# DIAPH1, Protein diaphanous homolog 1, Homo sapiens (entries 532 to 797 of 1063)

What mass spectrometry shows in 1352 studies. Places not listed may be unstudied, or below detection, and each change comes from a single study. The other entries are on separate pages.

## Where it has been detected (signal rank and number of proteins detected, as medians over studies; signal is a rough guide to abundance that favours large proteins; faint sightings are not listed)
* H1792 cells: no. 1100 of 2900 (1 study)
* PANC-1 and stellate cell co-culture: no. 960 of 2200 (1 study)
* colon mucosa: no. 1200 of 3700 (4 studies, 1200 to 1400)
* U-87 MG cells: no. 1500 of 5200 (4 studies, 1100 to 2100)
* kidney cortex: no. 1400 of 4600 (2 studies, 1200 to 1600)
* brain endothelial cells: no. 1900 of 8500 (1 study)
* iPSC-derived cardiac cells: no. 1700 of 6800 (1 study)
* BPH1 cells: no. 820 of 1600 (1 study)
* RPE1 cells: no. 1300 of 3800 (4 studies, 890 to 2000)
* HepG2 cells: no. 1600 of 6000 (20 studies, middle half 900 to 1900)
* nasal mucosa: no. 1300 of 4000 (1 study)
* 3D intestinal model: no. 680 of 1100 (1 study)
* HEK293T cells (Homo sapiens with Severe acute respiratory syndrome coronavirus 2): no. 1500 of 5200 (1 study)
* ES-2 cells: no. 1400 of 4800 (1 study)
* tonsil: no. 1200 of 3600 (2 studies, 1100 to 1400)
* B-ALL cells: no. 890 of 1800 (1 study)
* exocrine pancreas: no. 1600 of 5800 (2 studies, 1300 to 1900)
* urine: no. 1000 of 2300 (1 study)
* medulloblastoma tumor: no. 1900 of 8300 (1 study)
* U2OS cells: no. 1500 of 5000 (19 studies, middle half 920 to 2000)
* endothelial colony forming cells: no. 1900 of 8300 (1 study)
* bronchoalveolar lavage fluid: no. 1200 of 3200 (2 studies, 1100 to 1300)
* ACHN cells: no. 1200 of 3400 (1 study)
* NIH:OVCAR-3 cells: no. 1500 of 4900 (1 study)
* uterine fluid: no. 1000 of 2400 (1 study)
* MD55A3 cells: no. 1900 of 7700 (1 study)
* dermis: no. 1100 of 2500 (2 studies, 450 to 1700)
* liver endothelial cells: no. 2000 of 8400 (1 study)
* soleus muscle: no. 1500 of 4700 (2 studies, 1100 to 1800)
* colorectal tumor: no. 1400 of 4000 (5 studies, 940 to 2100)
* skin: no. 1300 of 3400 (10 studies, middle half 930 to 1400)
* cerebral organoids: no. 1700 of 6100 (6 studies, 1300 to 2100)
* HMEC-1 cells: no. 1200 of 3300 (1 study)
* D283 Med cells: no. 2100 of 9600 (1 study)
* NCI-H1650 cells: no. 1200 of 3300 (1 study)
* A549-ACE2 cells (Homo sapiens with Severe acute respiratory syndrome-related coronavirus): no. 1600 of 5700 (1 study)
* UPMM3 cells: no. 1200 of 3200 (1 study)
* Huh-7 Lunet cells: no. 1100 of 2700 (1 study)
* ChiPS4 cells: no. 1400 of 3900 (1 study)
* 786-O cells: no. 880 of 1600 (3 studies, 200 to 1000)
* OV81.2 cells: no. 1900 of 7200 (1 study)
* coronary artery smooth muscle cells: no. 1300 of 3600 (2 studies, 1100 to 1500)
* HFE cells: no. 900 of 1700 (1 study)
* CD4+ CAR-T cells: no. 1600 of 5100 (1 study)
* pancreatic islets: no. 1500 of 4700 (3 studies, 570 to 2600)
* OVCAR-3 cells: no. 2100 of 8700 (2 studies, 1600 to 2500)
* cardiac endothelial cells: no. 2000 of 8400 (1 study)
* bone marrow plasma cells: no. 1600 of 4900 (2 studies, 680 to 2500)
* NCI-H2030 cells: no. 1700 of 5600 (2 studies, 1200 to 2200)
* neural stem cells: no. 2000 of 8400 (2 studies, 1300 to 2800)
* Burkitt lymphoma tumor: no. 1600 of 4900 (1 study)
* HFF-1 cells (Homo sapiens with Human betaherpesvirus 5): no. 1600 of 5100 (1 study)
* DKFZ-BT66 cells: no. 1700 of 5700 (1 study)
* N/TERT-1 keratinocytes: no. 1900 of 6900 (1 study)
* meibomian gland carcinoma cells: no. 1400 of 3800 (1 study)
* HFF-1 cells: no. 1600 of 4700 (4 studies, 1200 to 1700)
* 92-1 cells: no. 1200 of 2900 (1 study)
* pluripotent stem cells: no. 1700 of 5600 (1 study)
* lung microvascular endothelial cells: no. 1500 of 4600 (1 study)
* dermal fibroblasts: no. 1700 of 5300 (8 studies, middle half 1200 to 2200)
* circulating osteoprogenitor cells: no. 1200 of 2900 (1 study)
* iPSC-derived retinal pigment epithelium: no. 2000 of 7600 (1 study)
* valve interstitial cells: no. 2000 of 7600 (1 study)
* ileum: no. 1400 of 3500 (1 study)
* RCC4 cells: no. 1800 of 6300 (1 study)
* thyroid gland: no. 1500 of 4100 (2 studies, 1000 to 1900)
* jejunal enteroids: no. 1900 of 6700 (1 study)
* HCT-15 cells: no. 1800 of 5900 (2 studies, 1200 to 2400)
* HepAD38 cells: no. 1500 of 4400 (1 study)
* saliva: no. 800 of 1200 (1 study)
* liver metastasis: no. 2000 of 7000 (1 study)
* iPSC-derived cortical neurons: no. 1700 of 5500 (2 studies, 810 to 2700)
* sonicate fluid: no. 1200 of 2700 (1 study)
* hematopoietic stem cells: no. 1400 of 3500 (1 study)
* blood outgrowth endothelial cells: no. 2200 of 8300 (1 study)
* breast: no. 1800 of 5900 (3 studies, 1200 to 3400)
* iPSC-derived macrophages: no. 1600 of 4500 (4 studies, 1300 to 1700)
* SK-N-SH cells (Homo sapiens with Severe acute respiratory syndrome coronavirus 2): no. 1600 of 4600 (1 study)
* NCI-H23 cells: no. 1800 of 5400 (2 studies, 1600 to 2000)
* SK-MEL-239 cells: no. 1600 of 4700 (1 study)
* jejunal enterocytes: no. 1900 of 6200 (1 study)
* breast tumor: no. 1500 of 3700 (6 studies, 1100 to 2000)
* mural thrombus: no. 1000 of 1700 (1 study)
* metastatic tumor: no. 1100 of 2100 (1 study)
* SF188 cells: no. 1300 of 2800 (1 study)
* colon goblet cells: no. 2000 of 6800 (1 study)
* CHP-212 cells: no. 1100 of 1900 (1 study)
* A2780 cells: no. 2100 of 7300 (3 studies, 2000 to 2600)
* BE(2)-C cells: no. 1800 of 5400 (2 studies, 1300 to 2300)
* RMG-1 cells: no. 1200 of 2500 (1 study)
* articular chondrocytes: no. 2100 of 7200 (1 study)
* KGN cells: no. 1600 of 4100 (3 studies, 1200 to 1900)
* stem cell-derived cardiomyocyte aggregates: no. 1600 of 4000 (1 study)
* AMO-1 cells: no. 1600 of 3900 (2 studies, 1100 to 2000)
* fibroblasts (Homo sapiens with Human betaherpesvirus 5): no. 2100 of 6900 (1 study)
* HepaRG cells: no. 1200 of 2300 (2 studies)
* iPSC-derived astrocytes: no. 2100 of 6800 (4 studies, 1700 to 2200)
* medulloblastoma: no. 2200 of 7700 (2 studies, 1900 to 2500)
* myotubes: no. 1700 of 4800 (1 study)
* gastric tumor tissue: no. 960 of 1500 (1 study)
* head and neck squamous cell carcinoma tumor: no. 2400 of 9200 (1 study)
* pancreas: no. 1700 of 4400 (4 studies, 1600 to 1800)
* kidney tubules: no. 1800 of 5000 (1 study)
* aortic smooth muscle cells: no. 1800 of 5300 (1 study)
* induced neurons: no. 2100 of 6700 (4 studies, 1400 to 3300)
* endometrium: no. 1600 of 4000 (1 study)
* perirhinal cortex: no. 1800 of 4900 (1 study)
* stratum corneum: no. 1500 of 3500 (1 study)
* HSC-6 cells: no. 1500 of 3200 (1 study)
* urinary bladder: no. 1700 of 4600 (1 study)
* HSMM-C3 cells: no. 1700 of 4100 (1 study)
* intervertebral disc: no. 960 of 1400 (1 study)
* hepatic stellate cells: no. 2100 of 6400 (1 study)
* H1975 cells: no. 1400 of 3000 (1 study)
* SK-HEP-1 cells: no. 1600 of 3600 (1 study)
* neural progenitor cells: no. 2100 of 6500 (4 studies, 830 to 2400)
* LGG275 astrocytoma cells: no. 1900 of 5300 (1 study)
* jejunal mucosa: no. 2100 of 6400 (1 study)
* drain fluid: no. 1000 of 1500 (1 study)
* DKFZ-BT40 cells: no. 2000 of 5600 (1 study)
* IMR-32 cells: no. 1500 of 3200 (1 study)
* SK-N-BE(2)-C cells: no. 1800 of 4700 (1 study)
* 451Lu cells: no. 1700 of 4000 (1 study)
* placenta: no. 1000 of 1600 (1 study)
* cortical organoids: no. 1800 of 4900 (3 studies, 1500 to 2300)
* temporal artery: no. 1700 of 4200 (1 study)
* bile: no. 1200 of 2000 (2 studies)
* HFF-1 cells (Homo sapiens with Monkeypox virus): no. 1500 of 3000 (1 study)
* BT40 cells: no. 1800 of 4600 (1 study)
* CuFi-5 cells: no. 1600 of 3700 (1 study)
* patient-derived glioblastoma cells: no. 1700 of 4100 (1 study)
* hepatocyte spheroids: no. 1500 of 3200 (3 studies, 820 to 2200)
* thoracic aorta: no. 2200 of 6800 (1 study)
* mitral valve: no. 1500 of 3000 (1 study)
* surgical drain fluid: no. 1100 of 1700 (1 study)
* carotid atherosclerotic plaque: no. 1800 of 4400 (1 study)
* neural stem cell spheroids: no. 1400 of 2600 (1 study)
* iPSC-derived neurons: no. 2200 of 6800 (6 studies, 1300 to 2800)
* NB1 cells: no. 2500 of 8300 (2 studies, 2500 to 2600)
* IGROV1 cells: no. 2000 of 5200 (1 study)
* infected red blood cells (Plasmodium falciparum with Homo sapiens): no. 1200 of 1900 (1 study)
* myoblasts: no. 1600 of 3400 (1 study)
* esophageal epithelium: no. 1400 of 2500 (1 study)
* myoblasts (Homo sapiens with Zika virus): no. 1600 of 3300 (1 study)
* OMM2.5 cells: no. 1600 of 3400 (1 study)
* oral squamous cell carcinoma tissue: no. 1200 of 1700 (1 study)
* frontal cortex: no. 2000 of 5100 (2 studies, 1700 to 2400)
* blastocyst: no. 2100 of 5800 (1 study)
* C3A cells: no. 1700 of 3400 (1 study)
* colorectal adenoma: no. 2000 of 5200 (2 studies, 1100 to 3000)
* PeTa cells: no. 1700 of 3700 (1 study)
* hTERT-BJ-5ta fibroblasts: no. 1400 of 2300 (1 study)
* QH cells: no. 1700 of 3500 (1 study)
* nasal epithelium ALI culture (Homo sapiens with Severe acute respiratory syndrome coronavirus 2): no. 1900 of 4300 (1 study)
* white matter: no. 2400 of 6900 (1 study)
* astrocytes (Homo sapiens with Severe acute respiratory syndrome coronavirus 2): no. 2200 of 5600 (1 study)
* tumor-associated macrophages: no. 2000 of 4700 (2 studies, 1400 to 2600)
* nasal epithelium ALI culture: no. 1900 of 4300 (1 study)
* astrocytes (Homo sapiens with Human immunodeficiency virus 1 with Severe acute respiratory syndrome coronavirus 2): no. 2200 of 5600 (1 study)
* coronary artery endothelial cells: no. 2000 of 4700 (3 studies, 1400 to 2800)
* cardiac organoids: no. 2400 of 6600 (1 study)
* iPSC-derived cardiomyocytes: no. 2300 of 6200 (5 studies, 1100 to 4100)
* carotid artery: no. 1400 of 2200 (1 study)
* UPMM2 cells: no. 1600 of 3000 (1 study)
* brain organoids (Homo sapiens with Oropouche virus): no. 2200 of 5200 (1 study)
* 143B cells: no. 2000 of 4500 (1 study)
* skeletal muscle myotubes: no. 1800 of 3400 (2 studies, 1100 to 2400)
* colon submucosa/wall: no. 1700 of 3000 (1 study)
* Merkel cell carcinoma xenograft tumor (Homo sapiens with Mus musculus): no. 3100 of 11000 (1 study)
* bile duct: no. 2100 of 4600 (1 study)
* astrocytes: no. 1900 of 4000 (3 studies, 1100 to 2200)
* RD cells (Homo sapiens with Enterovirus A71): no. 1600 of 2600 (1 study)
* WaGa cells (Homo sapiens with Merkel cell polyomavirus): no. 2000 of 4200 (1 study)
* HCA2 fibroblasts: no. 1400 of 2000 (1 study)
* BJ fibroblasts: no. 1500 of 2500 (1 study)
* iPSC-derived endothelial cells: no. 2500 of 6700 (1 study)
* SU-DIPGXIII cells: no. 1600 of 2600 (1 study)
* PEO1 cells: no. 2400 of 6300 (1 study)
* myocardium: no. 2400 of 6000 (1 study)
* CA1 region of hippocampus: no. 2300 of 5300 (1 study)
* frontal lobe: no. 1700 of 3000 (1 study)
* parietal cortex: no. 1900 of 3700 (1 study)
* diffuse intrinsic pontine glioma cells: no. 1600 of 2600 (1 study)
* cultured adipocytes: no. 2400 of 6000 (1 study)
* right atrial appendage: no. 2000 of 3900 (1 study)
* VL-17A cells: no. 2500 of 6100 (1 study)
* proximal tubular epithelial cells: no. 2600 of 6400 (1 study)
* SGBS preadipocytes: no. 1600 of 2600 (1 study)
* imBMEP-A cells: no. 1900 of 3500 (1 study)
* hippocampal graft (Homo sapiens with Mus musculus): no. 2800 of 7600 (1 study)
* kidney: no. 2000 of 3900 (5 studies, 1500 to 2500)
* subcutaneous adipose tissue: no. 2300 of 4800 (2 studies, 1500 to 3000)
* skeletal muscle: no. 2200 of 4400 (4 studies, 820 to 3200)
* hippocampus: no. 2300 of 5000 (2 studies, 2000 to 2700)
* adrenal gland: no. 2700 of 6900 (2 studies, 2500 to 3000)
* intrahepatic cholangiocarcinoma cell lines: no. 1700 of 2700 (1 study)
* intestine: no. 1700 of 2600 (1 study)
* femoral artery: no. 2000 of 3600 (1 study)
* telencephalic organoids: no. 2600 of 5900 (1 study)
* iPSC-derived podocytes: no. 2000 of 3400 (1 study)
* entorhinal cortex: no. 2300 of 4800 (1 study)
* double-positive cells: no. 2600 of 5800 (1 study)
* Huh7 xenograft tumor (Homo sapiens with Mus musculus): no. 2200 of 4400 (1 study)
* WI-38 cells: no. 1700 of 2500 (1 study)
* exocrine pancreas parenchyma: no. 1700 of 2500 (1 study)
* anus: no. 1700 of 2600 (1 study)
* olfactory bulb: no. 1800 of 2700 (1 study)
* cardiac fibroblasts: no. 1900 of 3200 (2 studies, 1500 to 2400)
* WM-266-4 cells: no. 1700 of 2500 (1 study)
* amniotic fluid cells: no. 1800 of 2700 (1 study)
* trophectoderm stem cells: no. 1900 of 3000 (1 study)
* HEK293A cells: no. 2300 of 4400 (1 study)
* differentiated neural progenitor cells: no. 2700 of 5900 (1 study)
* CHLA-266 cells: no. 1800 of 2700 (1 study)
* RH36 cells: no. 2300 of 4300 (1 study)
* transplanted colon organoids: no. 2400 of 4700 (1 study)
* left ventricle myocardium: no. 1900 of 2700 (1 study)
* olfactory mucosa: no. 2100 of 3300 (1 study)
* lung adenocarcinoma cells: no. 3100 of 7100 (2 studies, 2900 to 3200)
* brain: no. 2600 of 5100 (3 studies, 1600 to 3200)
* HD-MB03 cells: no. 2400 of 4300 (2 studies, 1600 to 3200)
* neurons: no. 2800 of 5800 (1 study)
* interventricular septum: no. 2700 of 5400 (1 study)
* placental villi: no. 2100 of 3200 (1 study)
* SCC-25 cells: no. 2100 of 3300 (1 study)
* ERα-CALUX cells: no. 2600 of 4700 (1 study)
* skin tumor: no. 3000 of 6500 (1 study)
* meninges: no. 2100 of 3100 (1 study)
* placental villi (Homo sapiens with Zika virus): no. 2200 of 3200 (1 study)
* kidney organoids: no. 2400 of 3800 (2 studies, 2300 to 2400)
* muscle-tendon tissue: no. 2100 of 3000 (1 study)
* OV231 cells: no. 3200 of 7200 (1 study)
* stem cell-derived islets: no. 2600 of 4700 (1 study)
* HK-2 cells: no. 2700 of 4600 (2 studies, 2500 to 2800)
* left atrium: no. 2900 of 5300 (1 study)
* right atrium: no. 2800 of 5200 (2 studies, 2400 to 3300)
* SK-N-SH cells: no. 2300 of 3300 (1 study)
* paraganglioma: no. 2400 of 3500 (1 study)
* substantia nigra: no. 2900 of 5200 (1 study)
* left ventricle: no. 2900 of 5000 (5 studies, 2500 to 4000)
* temporal lobe: no. 2500 of 3800 (1 study)
* craniopharyngioma: no. 2500 of 3600 (1 study)
* IMR-90 cells: no. 3600 of 7500 (1 study)
* cerebral cortex: no. 3300 of 6200 (2 studies, 2600 to 4000)
* iPSC-derived midbrain progenitor cells: no. 3400 of 6700 (1 study)
* iPSC-derived dopaminergic neurons: no. 3900 of 8800 (1 study)
* temporal cortex: no. 3000 of 4800 (2 studies, 2800 to 3200)
* granulosa cells: no. 3100 of 5200 (2 studies, 2600 to 3600)
* choroid plexus organoids: no. 4000 of 6300 (1 study)

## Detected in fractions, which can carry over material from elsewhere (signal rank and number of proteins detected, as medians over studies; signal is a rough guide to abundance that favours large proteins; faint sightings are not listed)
* K562 cells, NP-40-soluble fraction: no. 63 of 5400 (1 study)
* K562 cells, lysosomal insoluble fraction: no. 62 of 3600 (1 study)
* fibroblasts, cytosol: no. 160 of 6100 (1 study)
* MDA-MB-231 cells, sheddome supernatant: no. 93 of 2100 (1 study)
* fibroblasts, cytosol (Homo sapiens with Murine respirovirus): no. 160 of 5900 (1 study)
* MEG-01 cells, secretome: no. 110 of 2300 (1 study)
* primary NK cells, extracellular vesicles: no. 110 of 1700 (1 study)
* Huh7 cells, cytoplasm: no. 210 of 5700 (1 study)
* KE-37 cells, centrosomes: no. 180 of 3000 (1 study)
* Jurkat cells, extracellular vesicles: no. 190 of 3100 (2 studies, 180 to 190)
* HBEC34-KT cells, culture medium: no. 240 of 5000 (1 study)
* fibroblasts, organelles (Homo sapiens with Murine respirovirus): no. 280 of 6700 (1 study)
* fibroblasts, organelles: no. 310 of 6700 (1 study)
* HNSCC cell lines, culture medium: no. 220 of 3000 (1 study)
* MIA PaCa-2 cells, cell surface: no. 140 of 1300 (1 study)
* hemodialysis filter membrane eluate, eluate: no. 140 of 1000 (1 study)
* OVCAR-8 cells, cell surface: no. 160 of 1300 (1 study)